**PE 28:1_18:1**

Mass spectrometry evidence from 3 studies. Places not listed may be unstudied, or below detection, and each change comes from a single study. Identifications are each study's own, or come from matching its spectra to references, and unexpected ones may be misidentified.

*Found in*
skeletal muscle (Danio rerio) [1 study]
bone (Homo sapiens) [1 study]
MIA PaCa-2 cells (Homo sapiens) [1 study]